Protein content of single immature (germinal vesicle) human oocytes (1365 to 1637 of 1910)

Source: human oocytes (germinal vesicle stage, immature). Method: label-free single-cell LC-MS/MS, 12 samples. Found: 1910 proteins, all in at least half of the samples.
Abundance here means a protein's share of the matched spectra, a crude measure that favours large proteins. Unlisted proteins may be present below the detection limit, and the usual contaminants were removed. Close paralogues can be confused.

| rank | gene | description | amount (ppm) | detected in |
| --- | --- | --- | --- | --- |
| 1365 | ADAD1 | Adenosine deaminase domain-containing protein 1 | 130 | 11/12 |
| 1366 | SLC25A19 | Mitochondrial thiamine pyrophosphate carrier | 130 | 11/12 |
| 1367 | VPS13A | Intermembrane lipid transfer protein VPS13A | 130 | 12/12 |
| 1368 | UBE2G1 | Ubiquitin-conjugating enzyme E2 G1 | 130 | 11/12 |
| 1369 | AGFG2 | Arf-GAP domain and FG repeat-containing protein 2 | 130 | 8/12 |
| 1370 | ATP5MK | ATP synthase F(0) complex subunit k, mitochondrial | 130 | 11/12 |
| 1371 | GNL1 | Guanine nucleotide-binding protein-like 1 | 130 | 10/12 |
| 1372 | RRM2B | Ribonucleoside-diphosphate reductase subunit M2 B | 130 | 11/12 |
| 1373 | FIS1 | Mitochondrial fission 1 protein | 130 | 10/12 |
| 1374 | FXR2 | RNA-binding protein FXR2 | 130 | 11/12 |
| 1375 | ARPC5 | Actin-related protein 2/3 complex subunit 5 | 130 | 9/12 |
| 1376 | MPI | Mannose-6-phosphate isomerase | 130 | 10/12 |
| 1377 | SLC25A25 | Mitochondrial adenyl nucleotide antiporter SLC25A25 | 120 | 11/12 |
| 1378 | GRN | Progranulin | 120 | 10/12 |
| 1379 | CHGA | Chromogranin-A | 120 | 8/12 |
| 1380 | PCYOX1L | Prenylcysteine oxidase 1-like | 120 | 11/12 |
| 1381 | DMAC2L | ATP synthase subunit s, mitochondrial | 120 | 10/12 |
| 1382 | HDHD3 | Haloacid dehalogenase-like hydrolase domain-containing protein 3 | 120 | 12/12 |
| 1383 | GOLT1B | Vesicle transport protein GOT1B | 120 | 12/12 |
| 1384 | ESRP1 | Epithelial splicing regulatory protein 1 | 120 | 10/12 |
| 1385 | KLC1 | Kinesin light chain 1 | 120 | 11/12 |
| 1386 | MIA3 | Transport and Golgi organization protein 1 homolog | 120 | 12/12 |
| 1387 | LAMTOR3 | Ragulator complex protein LAMTOR3 | 120 | 11/12 |
| 1388 | ETFRF1 | Electron transfer flavoprotein regulatory factor 1 | 120 | 12/12 |
| 1389 | MRPS25 | Small ribosomal subunit protein mS25 | 120 | 9/12 |
| 1390 | ARMC10 | Armadillo repeat-containing protein 10 | 120 | 11/12 |
| 1391 | RAB5C | Ras-related protein Rab-5C | 120 | 12/12 |
| 1392 | PPP2R2A | Serine/threonine-protein phosphatase 2A 55 kDa regulatory subunit B alpha isoform | 120 | 10/12 |
| 1393 | CELF1 | CUGBP Elav-like family member 1 | 120 | 10/12 |
| 1394 | ILF2 | Interleukin enhancer-binding factor 2 | 120 | 10/12 |
| 1395 | RPL38 | Large ribosomal subunit protein eL38 | 120 | 10/12 |
| 1396 | PSMF1 | Proteasome inhibitor PI31 subunit | 120 | 9/12 |
| 1397 | CD55 | Complement decay-accelerating factor | 120 | 9/12 |
| 1398 | RPL9 | Large ribosomal subunit protein uL6 | 120 | 10/12 |
| 1399 | VPS18 | Vacuolar protein sorting-associated protein 18 homolog | 120 | 9/12 |
| 1400 | COMMD1 | COMM domain-containing protein 1 | 120 | 11/12 |
| 1401 | HSDL2 | Hydroxysteroid dehydrogenase-like protein 2 | 120 | 10/12 |
| 1402 | PSMG1 | Proteasome assembly chaperone 1 | 120 | 11/12 |
| 1403 | ALDH16A1 | Aldehyde dehydrogenase family 16 member A1 | 120 | 9/12 |
| 1404 | VARS1 | Valine--tRNA ligase | 120 | 10/12 |
| 1405 | DNAJC15 | DnaJ homolog subfamily C member 15 | 120 | 11/12 |
| 1406 | GLRX3 | Glutaredoxin-3 | 120 | 10/12 |
| 1407 | SPTAN1 | Spectrin alpha chain, non-erythrocytic 1 | 120 | 8/12 |
| 1408 | SAE1 | SUMO-activating enzyme subunit 1 | 120 | 12/12 |
| 1409 | ELOB | Elongin-B | 120 | 10/12 |
| 1410 | SEC61B | Protein transport protein Sec61 subunit beta | 120 | 12/12 |
| 1411 | CHP1 | Calcineurin B homologous protein 1 | 110 | 11/12 |
| 1412 | PDF | Peptide deformylase, mitochondrial | 110 | 10/12 |
| 1413 | OPALIN | Opalin | 110 | 10/12 |
| 1414 | CTNNB1 | Catenin beta-1 | 110 | 8/12 |
| 1415 | BNIP1 | Vesicle transport protein SEC20 | 110 | 9/12 |
| 1416 | ADRM1 | Proteasomal ubiquitin receptor ADRM1 | 110 | 11/12 |
| 1417 | NDUFS5 | NADH dehydrogenase [ubiquinone] iron-sulfur protein 5 | 110 | 11/12 |
| 1418 | CRABP1 | Cellular retinoic acid-binding protein 1 | 110 | 7/12 |
| 1419 | PREP | Prolyl endopeptidase | 110 | 11/12 |
| 1420 | NDUFAF3 | NADH dehydrogenase [ubiquinone] 1 alpha subcomplex assembly factor 3 | 110 | 12/12 |
| 1421 | DDX39B | Spliceosome RNA helicase DDX39B | 110 | 11/12 |
| 1422 | EPN1 | Epsin-1 | 110 | 10/12 |
| 1423 | MRPL37 | Large ribosomal subunit protein mL37 | 110 | 12/12 |
| 1424 | SLC1A4 | Neutral amino acid transporter A | 110 | 11/12 |
| 1425 | RPL5 | Large ribosomal subunit protein uL18 | 110 | 10/12 |
| 1426 | FKBP1A | Peptidyl-prolyl cis-trans isomerase FKBP1A | 110 | 11/12 |
| 1427 | CNN3 | Calponin-3 | 110 | 11/12 |
| 1428 | CCM2 | Cerebral cavernous malformations 2 protein | 110 | 10/12 |
| 1429 | PTGFRN | Prostaglandin F2 receptor negative regulator | 110 | 8/12 |
| 1430 | TTC9C | Tetratricopeptide repeat protein 9C | 110 | 11/12 |
| 1431 | SCRN2 | Secernin-2 | 110 | 11/12 |
| 1432 | RPL23 | Large ribosomal subunit protein uL14 | 110 | 11/12 |
| 1433 | DPYSL5 | Dihydropyrimidinase-related protein 5 | 110 | 9/12 |
| 1434 | PHACTR3 | Phosphatase and actin regulator 3 | 110 | 10/12 |
| 1435 | VKORC1L1 | Vitamin K epoxide reductase complex subunit 1-like protein 1 | 110 | 12/12 |
| 1436 | ARFIP2 | Arfaptin-2 | 110 | 10/12 |
| 1437 | APOD | Apolipoprotein D | 110 | 8/12 |
| 1438 | NECAP1 | Adaptin ear-binding coat-associated protein 1 | 110 | 10/12 |
| 1439 | TACC3 | Transforming acidic coiled-coil-containing protein 3 | 110 | 10/12 |
| 1440 | TBC1D15 | TBC1 domain family member 15 | 110 | 10/12 |
| 1441 | BCS1L | Mitochondrial chaperone BCS1 | 110 | 10/12 |
| 1442 | PFDN6 | Prefoldin subunit 6 | 110 | 10/12 |
| 1443 | SEC31A | Protein transport protein Sec31A | 110 | 9/12 |
| 1444 | PRKDC | DNA-dependent protein kinase catalytic subunit | 110 | 11/12 |
| 1445 | AGK | Acylglycerol kinase, mitochondrial | 110 | 11/12 |
| 1446 | GSKIP | GSK3B-interacting protein | 110 | 10/12 |
| 1447 | MTAP | S-methyl-5'-thioadenosine phosphorylase | 110 | 8/12 |
| 1448 | CCDC22 | Coiled-coil domain-containing protein 22 | 110 | 9/12 |
| 1449 | CARHSP1 | Calcium-regulated heat-stable protein 1 | 110 | 10/12 |
| 1450 | ABCF1 | ATP-binding cassette sub-family F member 1 | 110 | 10/12 |
| 1451 | EIF3CL | Eukaryotic translation initiation factor 3 subunit C-like protein | 110 | 10/12 |
| 1452 | GNAS | Guanine nucleotide-binding protein G(s) subunit alpha isoforms short | 110 | 10/12 |
| 1453 | GMPPA | Mannose-1-phosphate guanylyltransferase regulatory subunit alpha | 110 | 11/12 |
| 1454 | MT2A | Metallothionein-2 | 110 | 9/12 |
| 1455 | ETFDH | Electron transfer flavoprotein-ubiquinone oxidoreductase, mitochondrial | 110 | 9/12 |
| 1456 | EIF3I | Eukaryotic translation initiation factor 3 subunit I | 110 | 9/12 |
| 1457 | SPDL1 | Protein Spindly | 110 | 8/12 |
| 1458 | CRAT | Carnitine O-acetyltransferase | 110 | 9/12 |
| 1459 | NUCB2 | Nucleobindin-2 | 110 | 12/12 |
| 1460 | STMN1 | Stathmin | 110 | 10/12 |
| 1461 | DOP1B | Protein DOP1B | 110 | 9/12 |
| 1462 | SSR1 | Translocon-associated protein subunit alpha | 110 | 12/12 |
| 1463 | NDUFA4 | Cytochrome c oxidase subunit NDUFA4 | 110 | 11/12 |
| 1464 | CCDC167 | Coiled-coil domain-containing protein 167 | 110 | 10/12 |
| 1465 | NUDT9 | ADP-ribose pyrophosphatase, mitochondrial | 100 | 9/12 |
| 1466 | DCTN3 | Dynactin subunit 3 | 100 | 8/12 |
| 1467 | ERLIN1 | Erlin-1 | 99 | 10/12 |
| 1468 | LNPEP | Leucyl-cystinyl aminopeptidase | 99 | 9/12 |
| 1469 | STAMBP | STAM-binding protein | 99 | 9/12 |
| 1470 | PPP6C | Serine/threonine-protein phosphatase 6 catalytic subunit | 99 | 10/12 |
| 1471 | EXOC4 | Exocyst complex component 4 | 98 | 10/12 |
| 1472 | MMS19 | MMS19 nucleotide excision repair protein homolog | 98 | 11/12 |
| 1473 | ARMC1 | Armadillo repeat-containing protein 1 | 98 | 11/12 |
| 1474 | YKT6 | Synaptobrevin homolog YKT6 | 98 | 11/12 |
| 1475 | PFDN1 | Prefoldin subunit 1 | 98 | 9/12 |
| 1476 | MON2 | Protein MON2 homolog | 98 | 10/12 |
| 1477 | HACL1 | 2-hydroxyacyl-CoA lyase 1 | 98 | 11/12 |
| 1478 | STX4 | Syntaxin-4 | 98 | 11/12 |
| 1479 | PGS1 | CDP-diacylglycerol--glycerol-3-phosphate 3-phosphatidyltransferase, mitochondrial | 98 | 10/12 |
| 1480 | NDUFA5 | NADH dehydrogenase [ubiquinone] 1 alpha subcomplex subunit 5 | 98 | 12/12 |
| 1481 | ANO10 | Anoctamin-10 | 98 | 10/12 |
| 1482 | COMMD9 | COMM domain-containing protein 9 | 98 | 11/12 |
| 1483 | PISD | Phosphatidylserine decarboxylase proenzyme, mitochondrial | 98 | 7/12 |
| 1484 | AP2S1 | AP-2 complex subunit sigma | 98 | 11/12 |
| 1485 | GTF2I | General transcription factor II-I | 98 | 8/12 |
| 1486 | RPS29 | Small ribosomal subunit protein uS14 | 98 | 11/12 |
| 1487 | UBE2I | SUMO-conjugating enzyme UBC9 | 98 | 10/12 |
| 1488 | ATP6V1F | V-type proton ATPase subunit F | 98 | 9/12 |
| 1489 | NDUFAF4 | NADH dehydrogenase [ubiquinone] 1 alpha subcomplex assembly factor 4 | 98 | 11/12 |
| 1490 | PLB1 | Phospholipase B1, membrane-associated | 97 | 8/12 |
| 1491 | SEC16A | Protein transport protein Sec16A | 97 | 10/12 |
| 1492 | ITGB1 | Integrin beta-1 | 97 | 7/12 |
| 1493 | APLP2 | Amyloid beta precursor like protein 2 | 97 | 8/12 |
| 1494 | OARD1 | ADP-ribose glycohydrolase OARD1 | 97 | 10/12 |
| 1495 | AAAS | Aladin | 97 | 12/12 |
| 1496 | NUP133 | Nuclear pore complex protein Nup133 | 97 | 10/12 |
| 1497 | TRIP13 | Pachytene checkpoint protein 2 homolog | 97 | 9/12 |
| 1498 | RALA | Ras-related protein Ral-A | 97 | 10/12 |
| 1499 | RPL36 | Large ribosomal subunit protein eL36 | 97 | 9/12 |
| 1500 | MAPK3 | Mitogen-activated protein kinase 3 | 97 | 10/12 |
| 1501 | GOLM1 | Golgi membrane protein 1 | 97 | 11/12 |
| 1502 | NAPRT | Nicotinate phosphoribosyltransferase | 97 | 8/12 |
| 1503 | IQCB1 | IQ calmodulin-binding motif-containing protein 1 | 95 | 9/12 |
| 1504 | HNRNPH3 | Heterogeneous nuclear ribonucleoprotein H3 | 95 | 9/12 |
| 1505 | CHCHD4 | Mitochondrial intermembrane space import and assembly protein 40 | 95 | 9/12 |
| 1506 | DIAPH2 | Protein diaphanous homolog 2 | 95 | 9/12 |
| 1507 | ZDHHC13 | Palmitoyltransferase ZDHHC13 | 94 | 9/12 |
| 1508 | BDH1 | D-beta-hydroxybutyrate dehydrogenase, mitochondrial | 89 | 11/12 |
| 1509 | PPM1B | Protein phosphatase 1B | 89 | 11/12 |
| 1510 | KIF1A | Kinesin-like protein KIF1A | 89 | 10/12 |
| 1511 | ENSA | Alpha-endosulfine | 89 | 11/12 |
| 1512 | BCAP29 | B-cell receptor-associated protein 29 | 89 | 9/12 |
| 1513 | TBC1D10B | TBC1 domain family member 10B | 89 | 11/12 |
| 1514 | RCC2 | Protein RCC2 | 89 | 11/12 |
| 1515 | TRMT112 | Multifunctional methyltransferase subunit TRM112-like protein | 89 | 10/12 |
| 1516 | MCCC2 | Methylcrotonoyl-CoA carboxylase beta chain, mitochondrial | 89 | 11/12 |
| 1517 | UBAP2L | Ubiquitin-associated protein 2-like | 89 | 11/12 |
| 1518 | ALDH18A1 | Delta-1-pyrroline-5-carboxylate synthase | 88 | 8/12 |
| 1519 | SLC25A46 | Mitochondrial outer membrane protein SLC25A46 | 88 | 9/12 |
| 1520 | CD36 | Platelet glycoprotein 4 | 88 | 11/12 |
| 1521 | RIMKLA | N-acetylaspartylglutamate synthase A | 88 | 11/12 |
| 1522 | SRPRA | Signal recognition particle receptor subunit alpha | 88 | 11/12 |
| 1523 | MRPS23 | Small ribosomal subunit protein mS23 | 88 | 10/12 |
| 1524 | NDUFS7 | NADH dehydrogenase [ubiquinone] iron-sulfur protein 7, mitochondrial | 88 | 10/12 |
| 1525 | NEMF | Ribosome quality control complex subunit NEMF | 88 | 9/12 |
| 1526 | FTL | Ferritin light chain | 88 | 10/12 |
| 1527 | MYH11 | Myosin-11 | 88 | 7/12 |
| 1528 | B3GLCT | Beta-1,3-glucosyltransferase | 88 | 10/12 |
| 1529 | HSD17B12 | Very-long-chain 3-oxoacyl-CoA reductase | 88 | 8/12 |
| 1530 | ALG1 | Chitobiosyldiphosphodolichol beta-mannosyltransferase | 88 | 10/12 |
| 1531 | CIRBP | Cold-inducible RNA-binding protein | 88 | 11/12 |
| 1532 | MCTS1 | Malignant T-cell-amplified sequence 1 | 88 | 7/12 |
| 1533 | GSK3A | Glycogen synthase kinase-3 alpha | 88 | 9/12 |
| 1534 | LRRN4 | Leucine-rich repeat neuronal protein 4 | 88 | 9/12 |
| 1535 | RPL22 | Large ribosomal subunit protein eL22 | 88 | 12/12 |
| 1536 | RNF7 | RING-box protein 2 | 88 | 9/12 |
| 1537 | HSCB | Iron-sulfur cluster co-chaperone protein HscB | 88 | 10/12 |
| 1538 | IRF6 | Interferon regulatory factor 6 | 88 | 8/12 |
| 1539 | STAM2 | Signal transducing adapter molecule 2 | 88 | 7/12 |
| 1540 | NDUFA12 | NADH dehydrogenase [ubiquinone] 1 alpha subcomplex subunit 12 | 88 | 8/12 |
| 1541 | MAN2C1 | Alpha-mannosidase 2C1 | 88 | 8/12 |
| 1542 | SGPL1 | Sphingosine-1-phosphate lyase 1 | 88 | 10/12 |
| 1543 | LMF2 | Lipase maturation factor 2 | 87 | 9/12 |
| 1544 | VPS16 | Vacuolar protein sorting-associated protein 16 homolog | 87 | 9/12 |
| 1545 | MINK1 | Misshapen-like kinase 1 | 87 | 10/12 |
| 1546 | MYO1B | Unconventional myosin-Ib | 87 | 7/12 |
| 1547 | VIM | Vimentin | 87 | 9/12 |
| 1548 | RPL35 | Large ribosomal subunit protein uL29 | 87 | 10/12 |
| 1549 | CEMIP2 | Cell surface hyaluronidase CEMIP2 | 87 | 7/12 |
| 1550 | ACTN1 | Alpha-actinin-1 | 87 | 7/12 |
| 1551 | HOOK3 | Protein Hook homolog 3 | 87 | 8/12 |
| 1552 | PIGU | GPI-anchor transamidase component PIGU | 87 | 9/12 |
| 1553 | PTBP2 | Polypyrimidine tract-binding protein 2 | 87 | 9/12 |
| 1554 | NRAS | GTPase NRas | 87 | 12/12 |
| 1555 | MGME1 | Mitochondrial genome maintenance exonuclease 1 | 85 | 9/12 |
| 1556 | EIF3D | Eukaryotic translation initiation factor 3 subunit D | 80 | 8/12 |
| 1557 | OPA3 | Optic atrophy 3 protein | 80 | 12/12 |
| 1558 | COQ6 | Ubiquinone biosynthesis monooxygenase COQ6, mitochondrial | 80 | 12/12 |
| 1559 | UQCRQ | Cytochrome b-c1 complex subunit 8 | 80 | 12/12 |
| 1560 | HDHD5 | Haloacid dehalogenase-like hydrolase domain-containing 5 | 80 | 11/12 |
| 1561 | MRRF | Ribosome-recycling factor, mitochondrial | 80 | 12/12 |
| 1562 | MPC2 | Mitochondrial pyruvate carrier 2 | 80 | 12/12 |
| 1563 | XPNPEP1 | Xaa-Pro aminopeptidase 1 | 79 | 10/12 |
| 1564 | RABL3 | Rab-like protein 3 | 79 | 11/12 |
| 1565 | IMPACT | Protein IMPACT | 79 | 10/12 |
| 1566 | SNX1 | Sorting nexin-1 | 79 | 9/12 |
| 1567 | PFKM | ATP-dependent 6-phosphofructokinase, muscle type | 79 | 8/12 |
| 1568 | RTN3 | Reticulon-3 | 79 | 11/12 |
| 1569 | DYNLL2 | Dynein light chain 2, cytoplasmic | 79 | 8/12 |
| 1570 | MZT2A | Mitotic-spindle organizing protein 2A | 79 | 10/12 |
| 1571 | FAM3C | Protein FAM3C | 79 | 10/12 |
| 1572 | PTDSS2 | Phosphatidylserine synthase 2 | 79 | 12/12 |
| 1573 | CD9 | CD9 antigen | 79 | 12/12 |
| 1574 | EXOC5 | Exocyst complex component 5 | 79 | 9/12 |
| 1575 | GRPEL2 | GrpE protein homolog 2, mitochondrial | 79 | 11/12 |
| 1576 | NUCB1 | Nucleobindin-1 | 79 | 9/12 |
| 1577 | EI24 | Etoposide-induced protein 2.4 homolog | 79 | 12/12 |
| 1578 | CENPS | Centromere protein S | 79 | 11/12 |
| 1579 | SEC11A | Signal peptidase complex catalytic subunit SEC11A | 79 | 12/12 |
| 1580 | NDUFS8 | NADH dehydrogenase [ubiquinone] iron-sulfur protein 8, mitochondrial | 79 | 11/12 |
| 1581 | SUMO2 | Small ubiquitin-related modifier 2 | 79 | 11/12 |
| 1582 | ECSIT | Evolutionarily conserved signaling intermediate in Toll pathway, mitochondrial | 79 | 10/12 |
| 1583 | GLA | Alpha-galactosidase A | 79 | 8/12 |
| 1584 | PPME1 | Protein phosphatase methylesterase 1 | 79 | 10/12 |
| 1585 | BAIAP2 | BAR/IMD domain-containing adapter protein 2 | 79 | 10/12 |
| 1586 | DDAH1 | N(G),N(G)-dimethylarginine dimethylaminohydrolase 1 | 79 | 6/12 |
| 1587 | RETREG2 | Reticulophagy regulator 2 | 79 | 11/12 |
| 1588 | PEA15 | Astrocytic phosphoprotein PEA-15 | 79 | 11/12 |
| 1589 | NAE1 | NEDD8-activating enzyme E1 regulatory subunit | 79 | 10/12 |
| 1590 | PPP4R1 | Serine/threonine-protein phosphatase 4 regulatory subunit 1 | 79 | 11/12 |
| 1591 | WIPF2 | WAS/WASL-interacting protein family member 2 | 79 | 9/12 |
| 1592 | SNRPD2 | Small nuclear ribonucleoprotein Sm D2 | 79 | 10/12 |
| 1593 | MTX2 | Metaxin-2 | 79 | 11/12 |
| 1594 | TMEM109 | Voltage-gated monoatomic cation channel TMEM109 | 79 | 10/12 |
| 1595 | HMGB3 | High mobility group protein B3 | 79 | 11/12 |
| 1596 | MICOS13 | MICOS complex subunit MIC13 | 79 | 10/12 |
| 1597 | DRG1 | Developmentally-regulated GTP-binding protein 1 | 79 | 11/12 |
| 1598 | MCUR1 | Mitochondrial calcium uniporter regulator 1 | 78 | 10/12 |
| 1599 | SCAMP2 | Secretory carrier-associated membrane protein 2 | 78 | 10/12 |
| 1600 | STARD5 | StAR-related lipid transfer protein 5 | 78 | 11/12 |
| 1601 | MVD | Diphosphomevalonate decarboxylase | 78 | 8/12 |
| 1602 | FAU | Ubiquitin-like FUBI-ribosomal protein eS30 fusion protein | 78 | 10/12 |
| 1603 | HAT1 | Histone acetyltransferase type B catalytic subunit | 78 | 9/12 |
| 1604 | POLG | DNA polymerase subunit gamma-1 | 78 | 8/12 |
| 1605 | FSD1 | Fibronectin type III and SPRY domain-containing protein 1 | 78 | 8/12 |
| 1606 | GSTZ1 | Maleylacetoacetate isomerase | 78 | 8/12 |
| 1607 | COQ9 | Ubiquinone biosynthesis protein COQ9, mitochondrial | 78 | 8/12 |
| 1608 | BPHL | Serine hydrolase BPHL | 78 | 8/12 |
| 1609 | SEC61A1 | Protein transport protein Sec61 subunit alpha isoform 1 | 78 | 11/12 |
| 1610 | IST1 | IST1 homolog | 78 | 10/12 |
| 1611 | TRAPPC5 | Trafficking protein particle complex subunit 5 | 78 | 8/12 |
| 1612 | EMC1 | ER membrane protein complex subunit 1 | 78 | 10/12 |
| 1613 | RPL29 | Large ribosomal subunit protein eL29 | 78 | 10/12 |
| 1614 | VPS36 | Vacuolar protein-sorting-associated protein 36 | 78 | 11/12 |
| 1615 | CHMP3 | Charged multivesicular body protein 3 | 78 | 10/12 |
| 1616 | UFM1 | Ubiquitin-fold modifier 1 | 78 | 11/12 |
| 1617 | LIG1 | DNA ligase 1 | 78 | 11/12 |
| 1618 | GGACT | Gamma-glutamylaminecyclotransferase | 78 | 10/12 |
| 1619 | NEDD4L | E3 ubiquitin-protein ligase NEDD4-like | 78 | 8/12 |
| 1620 | CD44 | CD44 antigen | 78 | 10/12 |
| 1621 | TFAM | Transcription factor A, mitochondrial | 78 | 10/12 |
| 1622 | AIMP1 | Aminoacyl tRNA synthase complex-interacting multifunctional protein 1 | 78 | 9/12 |
| 1623 | CSF1R | Macrophage colony-stimulating factor 1 receptor | 78 | 9/12 |
| 1624 | DFFA | DNA fragmentation factor subunit alpha | 78 | 8/12 |
| 1625 | NLRP8 | NACHT, LRR and PYD domains-containing protein 8 | 78 | 8/12 |
| 1626 | OCRL | Inositol polyphosphate 5-phosphatase OCRL | 78 | 9/12 |
| 1627 | NDUFAF1 | Complex I intermediate-associated protein 30, mitochondrial | 78 | 9/12 |
| 1628 | EIF3G | Eukaryotic translation initiation factor 3 subunit G | 78 | 8/12 |
| 1629 | TALDO1 | Transaldolase | 78 | 7/12 |
| 1630 | PGPEP1 | Pyroglutamyl-peptidase 1 | 77 | 9/12 |
| 1631 | ADCK5 | Uncharacterized aarF domain-containing protein kinase 5 | 77 | 7/12 |
| 1632 | YRDC | Threonylcarbamoyl-AMP synthase | 77 | 8/12 |
| 1633 | WASHC4 | WASH complex subunit 4 | 77 | 8/12 |
| 1634 | UBXN11 | UBX domain-containing protein 11 | 77 | 9/12 |
| 1635 | TMEM41A | Transmembrane protein 41A | 77 | 9/12 |
| 1636 | DNAJC1 | DnaJ homolog subfamily C member 1 | 76 | 8/12 |
| 1637 | TFRC | Transferrin receptor protein 1 | 76 | 6/12 |